Phosphoserine aminotransferase (PST1), Chlamydomonas reinhardtii

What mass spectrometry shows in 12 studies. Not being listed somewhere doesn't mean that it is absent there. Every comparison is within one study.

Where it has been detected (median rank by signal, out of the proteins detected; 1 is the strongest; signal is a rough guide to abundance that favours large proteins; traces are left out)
cultured cells | #220 of 1900 (10 studies, middle half 150 to 340)

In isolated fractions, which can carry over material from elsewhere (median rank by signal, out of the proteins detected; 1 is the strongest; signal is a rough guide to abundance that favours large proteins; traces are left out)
cultured cells, culture medium | #80 of 690 (1 study)

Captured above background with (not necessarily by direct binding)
anti-HA pull-downs from Chlamydomonas reinhardtii cells; HA-tagged uS3 pull-down (chloramphenicol) vs wild-type untagged control pull-down: 74-fold (n=3)